## Pheromone a factor receptor (STE3), Saccharomyces cerevisiae

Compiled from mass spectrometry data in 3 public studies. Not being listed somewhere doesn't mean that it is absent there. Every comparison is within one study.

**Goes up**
- 42 °C for 60 min vs 25 °C, Hsf1-depleted Msn2/4-deleted cells, in Saccharomyces cerevisiae cells: 7.5x (n=3)
- 37 °C for 60 min vs 25 °C, Hsf1-depleted Msn2/4-deleted cells, in Saccharomyces cerevisiae cells: 5.8x (n=3)

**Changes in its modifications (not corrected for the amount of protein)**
- S375 phosphorylation (P06783): nitrogen starvation vs exponential growth, wild type, in Saccharomyces cerevisiae wild-type cells grown in synthetic dextrose complete medium: 2x lower (n=6)
- S436 phosphorylation (P06783): nitrogen starvation vs exponential growth, wild type, in Saccharomyces cerevisiae wild-type cells grown in synthetic dextrose complete medium: 2.6x lower (n=6)
- S438 phosphorylation (P06783): nitrogen starvation vs exponential growth, wild type, in Saccharomyces cerevisiae wild-type cells grown in synthetic dextrose complete medium: 2.3x lower (n=6)
- S439 phosphorylation (P06783): rapamycin for 1 h vs untreated, in npr1 deletion cells, in Saccharomyces cerevisiae cells grown in synthetic dextrose complete medium: 1.9x lower (n=3)
- S439 phosphorylation (P06783): nitrogen starvation vs exponential growth, wild type, in Saccharomyces cerevisiae wild-type cells grown in synthetic dextrose complete medium: 2.4x lower (n=6)
- S445 phosphorylation (P06783): rapamycin for 1 h vs untreated, in npr1 deletion cells, in Saccharomyces cerevisiae cells grown in synthetic dextrose complete medium: 1.8x lower (n=3)
- S445 phosphorylation (P06783): nitrogen starvation vs exponential growth, wild type, in Saccharomyces cerevisiae wild-type cells grown in synthetic dextrose complete medium: 6.9x lower (n=6)